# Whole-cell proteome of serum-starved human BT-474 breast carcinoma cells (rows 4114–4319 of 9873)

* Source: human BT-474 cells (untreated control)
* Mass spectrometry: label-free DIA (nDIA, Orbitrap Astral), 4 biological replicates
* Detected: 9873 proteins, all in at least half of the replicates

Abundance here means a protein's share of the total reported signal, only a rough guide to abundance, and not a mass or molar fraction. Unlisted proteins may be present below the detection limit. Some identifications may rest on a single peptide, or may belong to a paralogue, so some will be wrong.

{"Symbol": "TPRKB", "Name": "EKC/KEOPS complex subunit TPRKB", "Abundance (ppm)": 28}
{"Symbol": "RAB12", "Name": "Ras-related protein Rab-12", "Abundance (ppm)": 28}
{"Symbol": "PPP1R9A", "Name": "Neurabin-1", "Abundance (ppm)": 28}
{"Symbol": "NUDT8", "Name": "Mitochondrial coenzyme A diphosphatase NUDT8", "Abundance (ppm)": 28}
{"Symbol": "EXOSC1", "Name": "Exosome complex component CSL4", "Abundance (ppm)": 28}
{"Symbol": "ZC3H13", "Name": "Zinc finger CCCH domain-containing protein 13", "Abundance (ppm)": 28}
{"Symbol": "INTS6", "Name": "Integrator complex subunit 6", "Abundance (ppm)": 28}
{"Symbol": "PRUNE1", "Name": "Exopolyphosphatase PRUNE1", "Abundance (ppm)": 28}
{"Symbol": "JMJD6", "Name": "Bifunctional arginine demethylase and lysyl-hydroxylase JMJD6", "Abundance (ppm)": 28}
{"Symbol": "CCDC25", "Name": "Coiled-coil domain-containing protein 25", "Abundance (ppm)": 28}
{"Symbol": "SREK1", "Name": "Splicing regulatory glutamine/lysine-rich protein 1", "Abundance (ppm)": 28}
{"Symbol": "MSTO1", "Name": "Protein misato homolog 1", "Abundance (ppm)": 28}
{"Symbol": "PPM1L", "Name": "Protein phosphatase 1L", "Abundance (ppm)": 28}
{"Symbol": "TBC1D13", "Name": "TBC1 domain family member 13", "Abundance (ppm)": 28}
{"Symbol": "ZNHIT2", "Name": "Zinc finger HIT domain-containing protein 2", "Abundance (ppm)": 28}
{"Symbol": "MZT2B", "Name": "Mitotic-spindle organizing protein 2B", "Abundance (ppm)": 28}
{"Symbol": "STX4", "Name": "Syntaxin-4", "Abundance (ppm)": 28}
{"Symbol": "BLOC1S1", "Name": "Biogenesis of lysosome-related organelles complex 1 subunit 1", "Abundance (ppm)": 28}
{"Symbol": "ARID1B", "Name": "AT-rich interactive domain-containing protein 1B", "Abundance (ppm)": 27}
{"Symbol": "LZTFL1", "Name": "Leucine zipper transcription factor-like protein 1", "Abundance (ppm)": 27}
{"Symbol": "TACC1", "Name": "Transforming acidic coiled-coil-containing protein 1", "Abundance (ppm)": 27}
{"Symbol": "TBX3", "Name": "T-box transcription factor TBX3", "Abundance (ppm)": 27}
{"Symbol": "TRAPPC2L", "Name": "Trafficking protein particle complex subunit 2-like protein", "Abundance (ppm)": 27}
{"Symbol": "ATPAF2", "Name": "ATP synthase mitochondrial F1 complex assembly factor 2", "Abundance (ppm)": 27}
{"Symbol": "NAA35", "Name": "N-alpha-acetyltransferase 35, NatC auxiliary subunit", "Abundance (ppm)": 27}
{"Symbol": "ANKS1A", "Name": "Ankyrin repeat and SAM domain-containing protein 1A", "Abundance (ppm)": 27}
{"Symbol": "GCHFR", "Name": "GTP cyclohydrolase 1 feedback regulatory protein", "Abundance (ppm)": 27}
{"Symbol": "CAPN7", "Name": "Calpain-7", "Abundance (ppm)": 27}
{"Symbol": "NRDE2", "Name": "Nuclear exosome regulator NRDE2", "Abundance (ppm)": 27}
{"Symbol": "POFUT2", "Name": "GDP-fucose protein O-fucosyltransferase 2", "Abundance (ppm)": 27}
{"Symbol": "SSU72", "Name": "RNA polymerase II subunit A C-terminal domain phosphatase SSU72", "Abundance (ppm)": 27}
{"Symbol": "DMAC2", "Name": "Distal membrane-arm assembly complex protein 2", "Abundance (ppm)": 27}
{"Symbol": "NBEAL2", "Name": "Neurobeachin-like protein 2", "Abundance (ppm)": 27}
{"Symbol": "ITSN1", "Name": "Intersectin-1", "Abundance (ppm)": 27}
{"Symbol": "RBM7", "Name": "RNA-binding protein 7", "Abundance (ppm)": 27}
{"Symbol": "YIF1A", "Name": "Protein YIF1A", "Abundance (ppm)": 27}
{"Symbol": "DIS3L2", "Name": "DIS3-like exonuclease 2", "Abundance (ppm)": 27}
{"Symbol": "TMEM177", "Name": "Transmembrane protein 177", "Abundance (ppm)": 27}
{"Symbol": "DCUN1D1", "Name": "DCN1-like protein 1", "Abundance (ppm)": 27}
{"Symbol": "ANKRD22", "Name": "Ankyrin repeat domain-containing protein 22", "Abundance (ppm)": 27}
{"Symbol": "TRIM32", "Name": "E3 ubiquitin-protein ligase TRIM32", "Abundance (ppm)": 27}
{"Symbol": "BAG1", "Name": "BAG family molecular chaperone regulator 1", "Abundance (ppm)": 27}
{"Symbol": "TRAPPC8", "Name": "Trafficking protein particle complex subunit 8", "Abundance (ppm)": 27}
{"Symbol": "NR2F2", "Name": "COUP transcription factor 2", "Abundance (ppm)": 27}
{"Symbol": "ESRP1", "Name": "Epithelial splicing regulatory protein 1", "Abundance (ppm)": 27}
{"Symbol": "RRAS", "Name": "Ras-related protein R-Ras", "Abundance (ppm)": 27}
{"Symbol": "NAT1", "Name": "Arylamine N-acetyltransferase 1", "Abundance (ppm)": 27}
{"Symbol": "CBR4", "Name": "3-oxoacyl-[acyl-carrier-protein] reductase", "Abundance (ppm)": 27}
{"Symbol": "TMEM243", "Name": "Transmembrane protein 243", "Abundance (ppm)": 27}
{"Symbol": "GPR107", "Name": "Protein GPR107", "Abundance (ppm)": 27}
{"Symbol": "C19orf53", "Name": "Leydig cell tumor 10 kDa protein homolog", "Abundance (ppm)": 27}
{"Symbol": "UQCC5", "Name": "Ubiquinol-cytochrome c reductase complex assembly factor 5", "Abundance (ppm)": 27}
{"Symbol": "LRRC20", "Name": "Leucine-rich repeat-containing protein 20", "Abundance (ppm)": 27}
{"Symbol": "ODR4", "Name": "Protein odr-4 homolog", "Abundance (ppm)": 27}
{"Symbol": "NECTIN4", "Name": "Nectin-4", "Abundance (ppm)": 27}
{"Symbol": "SLC27A2", "Name": "Long-chain fatty acid transport protein 2", "Abundance (ppm)": 27}
{"Symbol": "NFIC", "Name": "Nuclear factor 1 C-type", "Abundance (ppm)": 27}
{"Symbol": "ZNF804B", "Name": "Zinc finger protein 804B", "Abundance (ppm)": 27}
{"Symbol": "DIMT1", "Name": "Dimethyladenosine transferase", "Abundance (ppm)": 27}
{"Symbol": "TRIM56", "Name": "E3 ubiquitin-protein ligase TRIM56", "Abundance (ppm)": 27}
{"Symbol": "MLLT1", "Name": "Protein ENL", "Abundance (ppm)": 27}
{"Symbol": "NPTN", "Name": "Neuroplastin", "Abundance (ppm)": 27}
{"Symbol": "RAP2B", "Name": "Ras-related protein Rap-2b", "Abundance (ppm)": 27}
{"Symbol": "TOM1", "Name": "Target of Myb1 membrane trafficking protein", "Abundance (ppm)": 27}
{"Symbol": "SLC38A1", "Name": "Sodium-coupled neutral amino acid symporter 1", "Abundance (ppm)": 27}
{"Symbol": "RAP1A", "Name": "Ras-related protein Rap-1A", "Abundance (ppm)": 27}
{"Symbol": "SCAF11", "Name": "Protein SCAF11", "Abundance (ppm)": 27}
{"Symbol": "CBX8", "Name": "Chromobox protein homolog 8", "Abundance (ppm)": 27}
{"Symbol": "SMYD3", "Name": "Histone-lysine N-methyltransferase SMYD3", "Abundance (ppm)": 27}
{"Symbol": "TANGO2", "Name": "Transport and Golgi organization protein 2 homolog", "Abundance (ppm)": 27}
{"Symbol": "FCF1", "Name": "rRNA-processing protein FCF1 homolog", "Abundance (ppm)": 27}
{"Symbol": "NFKB1", "Name": "Nuclear factor NF-kappa-B p105 subunit", "Abundance (ppm)": 27}
{"Symbol": "PIGO", "Name": "GPI ethanolamine phosphate transferase 3, catalytic subunit", "Abundance (ppm)": 27}
{"Symbol": "ELAPOR1", "Name": "Endosome/lysosome-associated apoptosis and autophagy regulator 1", "Abundance (ppm)": 27}
{"Symbol": "ENO2", "Name": "Gamma-enolase", "Abundance (ppm)": 27}
{"Symbol": "MGAT1", "Name": "Alpha-1,3-mannosyl-glycoprotein 2-beta-N-acetylglucosaminyltransferase", "Abundance (ppm)": 27}
{"Symbol": "CIZ1", "Name": "Cip1-interacting zinc finger protein", "Abundance (ppm)": 27}
{"Symbol": "HMGN5", "Name": "High mobility group nucleosome-binding domain-containing protein 5", "Abundance (ppm)": 27}
{"Symbol": "BLTP3A", "Name": "Bridge-like lipid transfer protein family member 3A", "Abundance (ppm)": 27}
{"Symbol": "FANCD2", "Name": "Fanconi anemia group D2 protein", "Abundance (ppm)": 27}
{"Symbol": "CDKAL1", "Name": "Threonylcarbamoyladenosine tRNA methylthiotransferase", "Abundance (ppm)": 27}
{"Symbol": "CDH3", "Name": "Cadherin-3", "Abundance (ppm)": 27}
{"Symbol": "ZNF622", "Name": "Cytoplasmic 60S subunit biogenesis factor ZNF622", "Abundance (ppm)": 27}
{"Symbol": "PTPRK", "Name": "Receptor-type tyrosine-protein phosphatase kappa", "Abundance (ppm)": 27}
{"Symbol": "ATL2", "Name": "Atlastin-2", "Abundance (ppm)": 27}
{"Symbol": "DAGLB", "Name": "Diacylglycerol lipase-beta", "Abundance (ppm)": 27}
{"Symbol": "COA1", "Name": "Cytochrome c oxidase assembly factor 1 homolog", "Abundance (ppm)": 27}
{"Symbol": "ARFGAP3", "Name": "ADP-ribosylation factor GTPase-activating protein 3", "Abundance (ppm)": 27}
{"Symbol": "SLX9", "Name": "Ribosome biogenesis protein SLX9 homolog", "Abundance (ppm)": 27}
{"Symbol": "ATP8B1", "Name": "Phospholipid-transporting ATPase IC", "Abundance (ppm)": 27}
{"Symbol": "RSF1", "Name": "Remodeling and spacing factor 1", "Abundance (ppm)": 27}
{"Symbol": "WLS", "Name": "Protein wntless homolog", "Abundance (ppm)": 27}
{"Symbol": "ACAD8", "Name": "Isobutyryl-CoA dehydrogenase, mitochondrial", "Abundance (ppm)": 27}
{"Symbol": "TFAP2C", "Name": "Transcription factor AP-2 gamma", "Abundance (ppm)": 27}
{"Symbol": "RXRA", "Name": "Retinoic acid receptor RXR-alpha", "Abundance (ppm)": 27}
{"Symbol": "GGT1", "Name": "Glutathione hydrolase 1 proenzyme", "Abundance (ppm)": 27}
{"Symbol": "SFT2D2", "Name": "Vesicle transport protein SFT2B", "Abundance (ppm)": 27}
{"Symbol": "LRRC8A", "Name": "Volume-regulated anion channel subunit LRRC8A", "Abundance (ppm)": 27}
{"Symbol": "TLE5", "Name": "TLE family member 5", "Abundance (ppm)": 27}
{"Symbol": "ATP5MC2", "Name": "ATP synthase F(0) complex subunit C2, mitochondrial", "Abundance (ppm)": 27}
{"Symbol": "FAM3B", "Name": "Protein FAM3B", "Abundance (ppm)": 27}
{"Symbol": "PHC3", "Name": "Polyhomeotic-like protein 3", "Abundance (ppm)": 27}
{"Symbol": "UTRN", "Name": "Utrophin", "Abundance (ppm)": 27}
{"Symbol": "EHMT1", "Name": "Histone-lysine N-methyltransferase EHMT1", "Abundance (ppm)": 27}
{"Symbol": "ASF1A", "Name": "Histone chaperone ASF1A", "Abundance (ppm)": 27}
{"Symbol": "EPHB4", "Name": "Ephrin type-B receptor 4", "Abundance (ppm)": 27}
{"Symbol": "PRKD2", "Name": "Serine/threonine-protein kinase D2", "Abundance (ppm)": 27}
{"Symbol": "STAP2", "Name": "Signal-transducing adaptor protein 2", "Abundance (ppm)": 27}
{"Symbol": "LRRC1", "Name": "Leucine-rich repeat-containing protein 1", "Abundance (ppm)": 27}
{"Symbol": "PPWD1", "Name": "Peptidylprolyl isomerase domain and WD repeat-containing protein 1", "Abundance (ppm)": 27}
{"Symbol": "GPT2", "Name": "Alanine aminotransferase 2", "Abundance (ppm)": 27}
{"Symbol": "CD81", "Name": "CD81 antigen", "Abundance (ppm)": 27}
{"Symbol": "SCFD2", "Name": "Sec1 family domain-containing protein 2", "Abundance (ppm)": 27}
{"Symbol": "RNF181", "Name": "E3 ubiquitin-protein ligase RNF181", "Abundance (ppm)": 27}
{"Symbol": "MAEA", "Name": "E3 ubiquitin-protein transferase MAEA", "Abundance (ppm)": 26}
{"Symbol": "TJP3", "Name": "Tight junction protein ZO-3", "Abundance (ppm)": 26}
{"Symbol": "INTS10", "Name": "Integrator complex subunit 10", "Abundance (ppm)": 26}
{"Symbol": "IRF3", "Name": "Interferon regulatory factor 3", "Abundance (ppm)": 26}
{"Symbol": "MVB12A", "Name": "Multivesicular body subunit 12A", "Abundance (ppm)": 26}
{"Symbol": "PRKAB1", "Name": "5'-AMP-activated protein kinase subunit beta-1", "Abundance (ppm)": 26}
{"Symbol": "WDR73", "Name": "Integrator complex assembly factor WDR73", "Abundance (ppm)": 26}
{"Symbol": "GPN3", "Name": "GPN-loop GTPase 3", "Abundance (ppm)": 26}
{"Symbol": "SOS1", "Name": "Son of sevenless homolog 1", "Abundance (ppm)": 26}
{"Symbol": "STARD7", "Name": "StAR-related lipid transfer protein 7, mitochondrial", "Abundance (ppm)": 26}
{"Symbol": "GTF2A1", "Name": "Transcription initiation factor IIA subunit 1", "Abundance (ppm)": 26}
{"Symbol": "INTS2", "Name": "Integrator complex subunit 2", "Abundance (ppm)": 26}
{"Symbol": "WDR48", "Name": "WD repeat-containing protein 48", "Abundance (ppm)": 26}
{"Symbol": "DCUN1D5", "Name": "DCN1-like protein 5", "Abundance (ppm)": 26}
{"Symbol": "ZWILCH", "Name": "Protein zwilch homolog", "Abundance (ppm)": 26}
{"Symbol": "TDP1", "Name": "Tyrosyl-DNA phosphodiesterase 1", "Abundance (ppm)": 26}
{"Symbol": "PPP1R18", "Name": "Phostensin", "Abundance (ppm)": 26}
{"Symbol": "INCENP", "Name": "Inner centromere protein", "Abundance (ppm)": 26}
{"Symbol": "PDXP", "Name": "Chronophin", "Abundance (ppm)": 26}
{"Symbol": "PPP4R2", "Name": "Serine/threonine-protein phosphatase 4 regulatory subunit 2", "Abundance (ppm)": 26}
{"Symbol": "OTULIN", "Name": "Ubiquitin thioesterase otulin", "Abundance (ppm)": 26}
{"Symbol": "CTDSPL2", "Name": "CTD small phosphatase-like protein 2", "Abundance (ppm)": 26}
{"Symbol": "REEP4", "Name": "Receptor expression-enhancing protein 4", "Abundance (ppm)": 26}
{"Symbol": "CCDC50", "Name": "Coiled-coil domain-containing protein 50", "Abundance (ppm)": 26}
{"Symbol": "SFXN2", "Name": "Sideroflexin-2", "Abundance (ppm)": 26}
{"Symbol": "MORF4L1", "Name": "Mortality factor 4-like protein 1", "Abundance (ppm)": 26}
{"Symbol": "NDST3", "Name": "Bifunctional heparan sulfate N-deacetylase/N-sulfotransferase 3", "Abundance (ppm)": 26}
{"Symbol": "COX7A2L", "Name": "Cytochrome c oxidase subunit 7A2-like, mitochondrial", "Abundance (ppm)": 26}
{"Symbol": "GOLGA4", "Name": "Golgin subfamily A member 4", "Abundance (ppm)": 26}
{"Symbol": "PLCG1", "Name": "1-phosphatidylinositol 4,5-bisphosphate phosphodiesterase gamma-1", "Abundance (ppm)": 26}
{"Symbol": "INIP", "Name": "SOSS complex subunit C", "Abundance (ppm)": 26}
{"Symbol": "SYNJ2", "Name": "Synaptojanin-2", "Abundance (ppm)": 26}
{"Symbol": "PTGES", "Name": "Prostaglandin E synthase", "Abundance (ppm)": 26}
{"Symbol": "GID8", "Name": "Glucose-induced degradation protein 8 homolog", "Abundance (ppm)": 26}
{"Symbol": "NMNAT1", "Name": "Nicotinamide/nicotinic acid mononucleotide adenylyltransferase 1", "Abundance (ppm)": 26}
{"Symbol": "VMA22", "Name": "Vacuolar ATPase assembly protein VMA22", "Abundance (ppm)": 26}
{"Symbol": "DOCK7", "Name": "Dedicator of cytokinesis protein 7", "Abundance (ppm)": 26}
{"Symbol": "TUBGCP4", "Name": "Gamma-tubulin complex component 4", "Abundance (ppm)": 26}
{"Symbol": "PALS1", "Name": "Protein PALS1", "Abundance (ppm)": 26}
{"Symbol": "VPS39", "Name": "Vam6/Vps39-like protein", "Abundance (ppm)": 26}
{"Symbol": "DGLUCY", "Name": "D-glutamate cyclase, mitochondrial", "Abundance (ppm)": 26}
{"Symbol": "THTPA", "Name": "Thiamine-triphosphatase", "Abundance (ppm)": 26}
{"Symbol": "STAT2", "Name": "Signal transducer and activator of transcription 2", "Abundance (ppm)": 26}
{"Symbol": "PPCDC", "Name": "Phosphopantothenoylcysteine decarboxylase", "Abundance (ppm)": 26}
{"Symbol": "TRADD", "Name": "Tumor necrosis factor receptor type 1-associated DEATH domain protein", "Abundance (ppm)": 26}
{"Symbol": "GTPBP10", "Name": "GTP-binding protein 10", "Abundance (ppm)": 26}
{"Symbol": "PRXL2B", "Name": "Prostamide/prostaglandin F synthase", "Abundance (ppm)": 26}
{"Symbol": "GGCX", "Name": "Vitamin K-dependent gamma-carboxylase", "Abundance (ppm)": 26}
{"Symbol": "CFAP298", "Name": "Cilia- and flagella-associated protein 298", "Abundance (ppm)": 26}
{"Symbol": "KMT2B", "Name": "Histone-lysine N-methyltransferase 2B", "Abundance (ppm)": 26}
{"Symbol": "AGAP3", "Name": "Arf-GAP with GTPase, ANK repeat and PH domain-containing protein 3", "Abundance (ppm)": 26}
{"Symbol": "RSRC2", "Name": "Arginine/serine-rich coiled-coil protein 2", "Abundance (ppm)": 26}
{"Symbol": "UBAP2", "Name": "Ubiquitin-associated protein 2", "Abundance (ppm)": 26}
{"Symbol": "IGSF3", "Name": "Immunoglobulin superfamily member 3", "Abundance (ppm)": 26}
{"Symbol": "COX15", "Name": "Heme A synthase COX15", "Abundance (ppm)": 26}
{"Symbol": "GK", "Name": "Glycerol kinase", "Abundance (ppm)": 26}
{"Symbol": "ITPR2", "Name": "Inositol 1,4,5-trisphosphate-gated calcium channel ITPR2", "Abundance (ppm)": 26}
{"Symbol": "VPS37C", "Name": "Vacuolar protein sorting-associated protein 37C", "Abundance (ppm)": 26}
{"Symbol": "PDK2", "Name": "[Pyruvate dehydrogenase (acetyl-transferring)] kinase isozyme 2, mitochondrial", "Abundance (ppm)": 26}
{"Symbol": "GMEB2", "Name": "Glucocorticoid modulatory element-binding protein 2", "Abundance (ppm)": 26}
{"Symbol": "PTPRD", "Name": "Receptor-type tyrosine-protein phosphatase delta", "Abundance (ppm)": 26}
{"Symbol": "KCNAB1", "Name": "Voltage-gated potassium channel subunit beta-1", "Abundance (ppm)": 26}
{"Symbol": "ABT1", "Name": "Activator of basal transcription 1", "Abundance (ppm)": 26}
{"Symbol": "MAN1A1", "Name": "Mannosyl-oligosaccharide 1,2-alpha-mannosidase IA", "Abundance (ppm)": 26}
{"Symbol": "STX8", "Name": "Syntaxin-8", "Abundance (ppm)": 26}
{"Symbol": "SUGP2", "Name": "SURP and G-patch domain-containing protein 2", "Abundance (ppm)": 26}
{"Symbol": "PHF3", "Name": "PHD finger protein 3", "Abundance (ppm)": 26}
{"Symbol": "ZNF598", "Name": "E3 ubiquitin-protein ligase ZNF598", "Abundance (ppm)": 26}
{"Symbol": "VEZF1", "Name": "Vascular endothelial zinc finger 1", "Abundance (ppm)": 26}
{"Symbol": "HLA-B", "Name": "HLA class I histocompatibility antigen, B alpha chain", "Abundance (ppm)": 26}
{"Symbol": "MBD3", "Name": "Methyl-CpG-binding domain protein 3", "Abundance (ppm)": 26}
{"Symbol": "REEP3", "Name": "Receptor expression-enhancing protein 3", "Abundance (ppm)": 26}
{"Symbol": "CDC123", "Name": "Translation initiation factor eIF2 assembly protein", "Abundance (ppm)": 26}
{"Symbol": "CCNB2", "Name": "G2/mitotic-specific cyclin-B2", "Abundance (ppm)": 26}
{"Symbol": "SDHC", "Name": "Succinate dehydrogenase cytochrome b560 subunit, mitochondrial", "Abundance (ppm)": 26}
{"Symbol": "NVL", "Name": "Nuclear valosin-containing protein-like", "Abundance (ppm)": 26}
{"Symbol": "TRAPPC6B", "Name": "Trafficking protein particle complex subunit 6B", "Abundance (ppm)": 26}
{"Symbol": "PPIL2", "Name": "RING-type E3 ubiquitin-protein ligase PPIL2", "Abundance (ppm)": 26}
{"Symbol": "AMDHD2", "Name": "N-acetylglucosamine-6-phosphate deacetylase", "Abundance (ppm)": 26}
{"Symbol": "CIC", "Name": "Protein capicua homolog", "Abundance (ppm)": 26}
{"Symbol": "USP40", "Name": "Ubiquitin carboxyl-terminal hydrolase 40", "Abundance (ppm)": 25}
{"Symbol": "HACL1", "Name": "2-hydroxyacyl-CoA lyase 1", "Abundance (ppm)": 25}
{"Symbol": "EPB41L5", "Name": "Band 4.1-like protein 5", "Abundance (ppm)": 25}
{"Symbol": "FIBP", "Name": "Acidic fibroblast growth factor intracellular-binding protein", "Abundance (ppm)": 25}
{"Symbol": "SZRD1", "Name": "SUZ RNA-binding domain-containing", "Abundance (ppm)": 25}
{"Symbol": "DENND1A", "Name": "DENN domain-containing protein 1A", "Abundance (ppm)": 25}
{"Symbol": "ARVCF", "Name": "Splicing regulator ARVCF", "Abundance (ppm)": 25}
{"Symbol": "PPP6R1", "Name": "Serine/threonine-protein phosphatase 6 regulatory subunit 1", "Abundance (ppm)": 25}
{"Symbol": "PTPRA", "Name": "Receptor-type tyrosine-protein phosphatase alpha", "Abundance (ppm)": 25}
{"Symbol": "C1orf198", "Name": "Uncharacterized protein C1orf198", "Abundance (ppm)": 25}
{"Symbol": "GLE1", "Name": "mRNA export factor GLE1", "Abundance (ppm)": 25}
{"Symbol": "RNF214", "Name": "RING finger protein 214", "Abundance (ppm)": 25}